Homo sapiens CPOX Oxygen-dependent coproporphyrinogen-III oxidase, mitochondrial (entries 1 to 241 of 966)

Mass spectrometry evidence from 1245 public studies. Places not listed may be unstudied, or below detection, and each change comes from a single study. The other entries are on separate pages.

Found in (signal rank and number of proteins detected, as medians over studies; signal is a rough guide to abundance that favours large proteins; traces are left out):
  HMy2.C1R cells [no. 120 of 7700 (1 study)]
  SW48 cells [no. 94 of 3400 (1 study)]
  bone marrow reticulocytes [no. 73 of 1700 (1 study)]
  HCT116 cells [no. 200 of 5400 (32 studies, middle half 160 to 310)]
  imBMEP-A cells [no. 180 of 3500 (1 study)]
  KYSE-270 cells [no. 360 of 8300 (1 study)]
  colon cancer cells [no. 320 of 6100 (1 study)]
  pelvis [no. 350 of 5400 (1 study)]
  HEL92.1.7 cells [no. 410 of 5800 (1 study)]
  DLD-1 cells [no. 340 of 3800 (9 studies, middle half 250 to 460)]
  induced hepatocytes [no. 430 of 5900 (1 study)]
  prostate tumor orthograft (Homo sapiens with Mus musculus) [no. 330 of 3000 (1 study)]
  CD8+ CAR-T cells [no. 490 of 6400 (1 study)]
  lymphoblastoid cells [no. 380 of 3600 (2 studies, 340 to 410)]
  vertebra [no. 480 of 5700 (1 study)]
  HCA2 fibroblasts [no. 280 of 2000 (1 study)]
  SET-2 cells [no. 510 of 5900 (1 study)]
  urothelial tumoroids [no. 420 of 3800 (1 study)]
  hematopoietic stem cells [no. 400 of 3500 (1 study)]
  mammary epithelial and breast cancer cell lines [no. 450 of 4300 (1 study)]
  oocytes [no. 300 of 1900 (1 study)]
  urothelial tumor cells [no. 430 of 3700 (1 study)]
  2-cell embryo [no. 570 of 6100 (1 study)]
  vertebral bone marrow [no. 210 of 760 (1 study)]
  JJN-3 cells [no. 690 of 8400 (1 study)]
  cervical squamous cell carcinoma cells [no. 600 of 6300 (1 study)]
  MEG-01 cells [no. 660 of 7300 (2 studies, 320 to 990)]
  CD4+ CAR-T cells [no. 550 of 5100 (1 study)]
  placenta barrier model [no. 660 of 7000 (1 study)]
  germinal vesicle oocytes [no. 610 of 6000 (1 study)]
  1321N1 cells [no. 830 of 11000 (1 study)]
  right atrial appendage [no. 520 of 3900 (1 study)]
  pelvis bone marrow [no. 620 of 5500 (1 study)]
  vertebra bone marrow [no. 620 of 5400 (1 study)]
  Hs 578T cells [no. 640 of 5600 (2 studies, 560 to 730)]
  T2 cells [no. 590 of 4700 (1 study)]
  WM239A cells [no. 750 of 7200 (1 study)]
  U-87 MG cells [no. 760 of 7400 (3 studies, 460 to 1500)]
  SU.86.86 cells [no. 790 of 7900 (1 study)]
  SK-MEL-28 cells [no. 750 of 7000 (2 studies, 690 to 820)]
  HCT-15 cells [no. 690 of 5900 (2 studies, 540 to 850)]
  SNU-C5 cells (Homo sapiens with Escherichia coli) [no. 870 of 9100 (1 study)]
  acute myeloid leukemia cells [no. 600 of 4300 (1 study)]
  HCCLM3 cells [no. 710 of 5800 (1 study)]
  KM12C cells [no. 780 of 6800 (1 study)]
  T cells [no. 600 of 4000 (5 studies, 410 to 1300)]
  MD55A3 cells [no. 840 of 7700 (1 study)]
  blastocyst [no. 730 of 5800 (1 study)]
  NCH82 cells [no. 490 of 2600 (1 study)]
  SW1463 cells [no. 900 of 8600 (1 study)]
  proximal tubular epithelial cells [no. 790 of 6400 (1 study)]
  OV231 cells [no. 840 of 7200 (1 study)]
  RKO cells [no. 720 of 5200 (9 studies, middle half 610 to 800)]
  iPSC-derived endothelial cells [no. 820 of 6700 (1 study)]
  PEO1 cells [no. 800 of 6300 (1 study)]
  A431/CCKBR cells [no. 610 of 3500 (1 study)]
  SNU-C5 cells [no. 920 of 8000 (1 study)]
  tumor pericytes [no. 770 of 5600 (1 study)]
  SK-MEL-2 cells [no. 840 of 6600 (1 study)]
  organotypic epidermis [no. 860 of 6700 (1 study)]
  prostate cancer cells [no. 960 of 8400 (2 studies, 880 to 1000)]
  stool [no. 200 of 370 (1 study)]
  SD-1 cells [no. 800 of 5700 (1 study)]
  bladder cancer cell lines [no. 740 of 4900 (1 study)]
  OMM2.3 cells [no. 610 of 3300 (1 study)]
  451Lu cells [no. 670 of 4000 (1 study)]
  HepAD38 cells [no. 710 of 4400 (1 study)]
  H441 cells [no. 960 of 7600 (3 studies, 840 to 1000)]
  fibroblasts (Homo sapiens with Human betaherpesvirus 5) [no. 910 of 6900 (1 study)]
  UPMM2 cells [no. 610 of 3000 (1 study)]
  OCI-AML5 cells [no. 860 of 5900 (1 study)]
  AMO-1 cells [no. 710 of 3900 (2 studies, 700 to 730)]
  HMC3 cells [no. 1000 of 8100 (2 studies, 850 to 1200)]
  JHOC-5 cells [no. 960 of 6900 (2 studies, 840 to 1100)]
  KMS-34 cells [no. 790 of 4700 (1 study)]
  Expi293F cells [no. 680 of 3400 (1 study)]
  LS180 cells [no. 1200 of 11000 (1 study)]
  UPMM3 cells [no. 660 of 3200 (1 study)]
  HEK293A cells [no. 770 of 4400 (1 study)]
  triple-negative breast cancer cells [no. 560 of 2300 (1 study)]
  HepG2 cells [no. 900 of 6000 (20 studies, middle half 650 to 1100)]
  COR-L24 cells [no. 1100 of 8500 (1 study)]
  LP-1 cells [no. 1100 of 8100 (1 study)]
  H4 cells [no. 860 of 5100 (1 study)]
  CD8+ T cell clones [no. 650 of 2800 (1 study)]
  HSB-2 cells [no. 700 of 3300 (1 study)]
  AGS cells [no. 890 of 5300 (3 studies, 770 to 1000)]
  CD4+ T cells [no. 880 of 5200 (4 studies, 660 to 1400)]
  PSN1 cells [no. 1200 of 8900 (1 study)]
  293T cells [no. 900 of 5400 (2 studies, 720 to 1100)]
  limbal epithelial stem cells [no. 790 of 4100 (1 study)]
  Huh7 cells [no. 1000 of 7200 (11 studies, middle half 920 to 1300)]
  MDA-MB-231 cells [no. 810 of 4300 (38 studies, middle half 620 to 1200)]
  HBLAK cells [no. 620 of 2400 (1 study)]
  enteroids [no. 1000 of 6300 (1 study)]
  A375 cells [no. 950 of 5600 (16 studies, middle half 740 to 1100)]
  jejunal enteroids [no. 1000 of 6700 (1 study)]
  293T cells (Homo sapiens with Severe acute respiratory syndrome coronavirus 2) [no. 1100 of 7600 (1 study)]
  peripheral blood leukocytes [no. 820 of 4100 (1 study)]
  KBM-7 cells [no. 1100 of 7500 (1 study)]
  KM12SM cells [no. 1100 of 6700 (1 study)]
  SKM-1 cells [no. 1000 of 6000 (1 study)]
  glioblastoma primary cells [no. 740 of 3200 (1 study)]
  HEK293T cells (Homo sapiens with Severe acute respiratory syndrome coronavirus 2) [no. 950 of 5200 (1 study)]
  choroid plexus organoids [no. 1000 of 6300 (1 study)]
  ERα-CALUX cells [no. 910 of 4700 (1 study)]
  AML cells [no. 1000 of 5800 (4 studies, 720 to 1100)]
  HEK293T cells [no. 940 of 5100 (48 studies, middle half 790 to 1300)]
  PL-21 cells [no. 1000 of 5700 (1 study)]
  SK-MEL-239 cells [no. 920 of 4700 (1 study)]
  myospheres [no. 670 of 2500 (1 study)]
  MFM223 and MDA-MB-231 cells [no. 1100 of 6900 (1 study)]
  liver endothelial cells [no. 1200 of 8400 (1 study)]
  trophoblast stem cells [no. 980 of 5200 (2 studies, 500 to 1500)]
  ES-2 cells [no. 960 of 4800 (1 study)]
  colorectal cancer organoids [no. 940 of 4600 (4 studies, 540 to 2200)]
  activated CD4+ T cells [no. 810 of 3400 (1 study)]
  Huh7 cells (Homo sapiens with SARS coronavirus) [no. 1100 of 6500 (1 study)]
  pancreatic stellate cells [no. 910 of 4200 (1 study)]
  U2OS cells [no. 960 of 4700 (19 studies, middle half 750 to 1100)]
  HEK293 Flp-In cells [no. 1300 of 8400 (1 study)]
  H1792 cells [no. 760 of 2900 (1 study)]
  embryo [no. 490 of 1200 (1 study)]
  hepatocyte-like cells [no. 810 of 3300 (1 study)]
  lentoid bodies [no. 1300 of 8700 (1 study)]
  intestinal organoid monolayers (Homo sapiens with microbial community) [no. 1100 of 6300 (1 study)]
  feces (microbial community with Homo sapiens) [no. 330 of 550 (1 study)]
  UT-7 cells [no. 1100 of 5900 (1 study)]
  bronchial epithelial cells (Homo sapiens with Severe acute respiratory syndrome-related coronavirus) [no. 1100 of 5400 (1 study)]
  MV4-11 cells [no. 1100 of 6300 (6 studies, 1000 to 2000)]
  pancreatic cancer cells [no. 1100 of 6300 (3 studies, 920 to 2000)]
  N/TERT-1 keratinocytes [no. 1200 of 6900 (1 study)]
  NCI-H929 cells [no. 1300 of 8500 (1 study)]
  GAMG cells [no. 1200 of 7000 (2 studies)]
  A431 cells [no. 1300 of 7900 (3 studies, 280 to 1300)]
  Huh7 cells (Homo sapiens with Severe acute respiratory syndrome coronavirus 2) [no. 1100 of 5900 (2 studies, 800 to 1400)]
  maternal-fetal contact region [no. 510 of 1200 (1 study)]
  primary hepatocytes [no. 1000 of 4900 (3 studies, 740 to 1200)]
  OVCAR-3 cells [no. 1400 of 8700 (2 studies, 1100 to 1600)]
  PC-3 cells [no. 1100 of 5800 (10 studies, middle half 1100 to 1300)]
  EOL-1 cells [no. 1100 of 5900 (1 study)]
  glioma stem cells [no. 1200 of 7000 (3 studies, 1100 to 2200)]
  T-REx-293 cells [no. 1300 of 7100 (2 studies, 1100 to 1400)]
  VM-Cub-1 cells [no. 730 of 2400 (1 study)]
  A2780 cells [no. 1200 of 6100 (4 studies, 970 to 1700)]
  A549 cells (Homo sapiens with Human adenovirus C serotype 5) [no. 1100 of 5600 (1 study)]
  A549 cells (Homo sapiens with Influenza A virus) [no. 1400 of 8600 (3 studies, 1300 to 1900)]
  KURAMOCHI cells [no. 1100 of 5100 (1 study)]
  OMM2.5 cells [no. 870 of 3400 (1 study)]
  AC16 cells (Homo sapiens with Severe acute respiratory syndrome coronavirus 2) [no. 1000 of 4400 (1 study)]
  cardiac organoids [no. 1100 of 5200 (2 studies, 720 to 1500)]
  peripheral blood AML blasts [no. 1100 of 5500 (1 study)]
  skin organoid epidermis [no. 1300 of 7100 (1 study)]
  TEX cells [no. 1300 of 6800 (1 study)]
  skull bone marrow [no. 1000 of 4300 (1 study)]
  aortic smooth muscle cells [no. 1100 of 5300 (1 study)]
  endothelial colony forming cells [no. 1400 of 8300 (1 study)]
  BxPC-3 cells [no. 890 of 3300 (3 studies, 890 to 1500)]
  cultured adipocytes [no. 1200 of 6000 (1 study)]
  Flp-In 293 cells [no. 1400 of 7700 (1 study)]
  K562 cells [no. 1200 of 5900 (23 studies, middle half 700 to 1600)]
  induced regulatory T cells [no. 920 of 3500 (1 study)]
  microglia [no. 1300 of 7200 (1 study)]
  LPS141 cells [no. 1300 of 6600 (1 study)]
  peripheral blood leukemia cells [no. 1200 of 5600 (3 studies, 1100 to 1200)]
  BT-20 cells [no. 1200 of 6000 (2 studies, 1000 to 1400)]
  blood outgrowth endothelial cells [no. 1400 of 8300 (1 study)]
  cardiac endothelial cells [no. 1400 of 8400 (1 study)]
  MelJuSo cells [no. 1100 of 5000 (2 studies, 770 to 1500)]
  MEL202 R625G-DEG cells [no. 1400 of 7900 (1 study)]
  A549 cells (Homo sapiens with Simian adenovirus Y25 with Severe acute respiratory syndrome coronavirus 2) [no. 1300 of 6400 (1 study)]
  OV81.2 cells [no. 1300 of 7200 (1 study)]
  H1299 cells [no. 1400 of 7300 (3 studies, 810 to 2200)]
  lung endothelial cells [no. 1500 of 8500 (1 study)]
  adipocytes [no. 880 of 3000 (1 study)]
  TT cells [no. 1400 of 8100 (1 study)]
  skin tumor [no. 1300 of 6500 (1 study)]
  T24 cells [no. 1200 of 5700 (3 studies, 1200 to 1300)]
  hepatic progenitor cells [no. 930 of 3400 (1 study)]
  HPAC cells [no. 1300 of 6100 (1 study)]
  HEK293 cells [no. 1200 of 5500 (51 studies, middle half 1000 to 1500)]
  leukemic stem/progenitor cells [no. 1400 of 7800 (1 study)]
  RT-112 cells [no. 820 of 2600 (1 study)]
  SF188 cells [no. 850 of 2800 (1 study)]
  fibroblasts [no. 1300 of 6800 (5 studies, 1000 to 1800)]
  skull [no. 1100 of 4200 (2 studies, 510 to 1600)]
  786-O cells [no. 710 of 1900 (2 studies, 680 to 740)]
  IGROV1 cells [no. 1200 of 5200 (1 study)]
  MDA-MB-435 cells [no. 740 of 2000 (1 study)]
  astrocytes (Homo sapiens with Human immunodeficiency virus 1 with Severe acute respiratory syndrome coronavirus 2) [no. 1200 of 5600 (1 study)]
  22Rv1 cells [no. 1200 of 5100 (8 studies, middle half 1000 to 1800)]
  hTERT RPE-1 cells [no. 1400 of 7100 (3 studies, 1100 to 2100)]
  143B cells [no. 1100 of 4500 (1 study)]
  kidney tubular epithelial cells [no. 1600 of 9200 (1 study)]
  GP2d cells [no. 1300 of 6200 (1 study)]
  Huh7 xenograft tumor (Homo sapiens with Mus musculus) [no. 1100 of 4400 (1 study)]
  kidney endothelial cells [no. 1500 of 8500 (1 study)]
  iPSC-derived myoblasts [no. 1300 of 5700 (1 study)]
  RS4;11 cells [no. 1300 of 5800 (1 study)]
  ovarian clear cell carcinoma cells [no. 1300 of 6100 (1 study)]
  WM-266-4 cells [no. 840 of 2500 (1 study)]
  HUVEC-CS cells [no. 1300 of 5900 (1 study)]
  SeAx cells [no. 990 of 3500 (1 study)]
  1411H cells [no. 770 of 2100 (1 study)]
  brain endothelial cells [no. 1600 of 8500 (1 study)]
  granulosa cells [no. 1100 of 4000 (4 studies, 830 to 1600)]
  KM12L4a cells [no. 1300 of 5600 (1 study)]
  bronchial epithelial cells (Homo sapiens with Severe acute respiratory syndrome coronavirus 2) [no. 1200 of 5400 (1 study)]
  U937 cells [no. 1200 of 5400 (6 studies, 880 to 2000)]
  Flp-In T-REx 293 cells [no. 1600 of 8300 (1 study)]
  LX-2 cells [no. 1500 of 7300 (2 studies, 1300 to 1600)]
  lung microvascular endothelial cells [no. 1200 of 4600 (1 study)]
  SW480 cells [no. 1400 of 6700 (8 studies, middle half 1100 to 1700)]
  LNCaP cells [no. 1200 of 5000 (8 studies, middle half 1200 to 1500)]
  CD34+ hematopoietic stem/progenitor cells [no. 1400 of 7000 (1 study)]
  OECM-1 cells [no. 1400 of 6700 (1 study)]
  A549 cells [no. 1400 of 6500 (24 studies, middle half 1200 to 1800)]
  C-28/I2 cells [no. 1100 of 3800 (1 study)]
  cultured cancer cells [no. 1600 of 8300 (1 study)]
  ACH-3P cells [no. 890 of 2600 (1 study)]
  cardiac fibroblasts [no. 990 of 3200 (2 studies, 660 to 1300)]
  gingival fibroblasts (Homo sapiens with Human alphaherpesvirus 1) [no. 1300 of 5200 (1 study)]
  SK-N-SH cells (Homo sapiens with Severe acute respiratory syndrome coronavirus 2) [no. 1200 of 4600 (1 study)]
  astrocytes (Homo sapiens with Severe acute respiratory syndrome coronavirus 2) [no. 1300 of 5600 (1 study)]
  cancer-associated fibroblasts [no. 1400 of 6700 (2 studies, 680 to 2200)]
  RD cells [no. 1500 of 7700 (2 studies, 1200 to 1900)]
  SiHa cells [no. 660 of 1400 (1 study)]
  SW1710 cells [no. 890 of 2500 (1 study)]
  MRC-5 cells [no. 1400 of 5900 (1 study)]
  CD8+ T cells [no. 930 of 2800 (2 studies, 320 to 1500)]
  N/TERT keratinocytes [no. 1200 of 4700 (1 study)]
  A375R cells [no. 1300 of 5600 (1 study)]
  HaCaT cells [no. 1200 of 4900 (6 studies, 790 to 2400)]
  SK-OV-3 cells [no. 1200 of 4400 (4 studies, 810 to 1400)]
  MM6 cells [no. 1400 of 5900 (1 study)]
  jejunal mucosa [no. 1400 of 6400 (1 study)]
  iPSC-derived astrocytes [no. 1500 of 6800 (4 studies, 390 to 2300)]
  NCI-H292 cells [no. 810 of 2000 (1 study)]
  low-grade serous ovarian carcinoma cell lines [no. 1300 of 5500 (1 study)]
  NCI-H1975 cells [no. 1300 of 5500 (2 studies, 1100 to 1500)]
  liver spheroids [no. 1100 of 3700 (2 studies, 1000 to 1200)]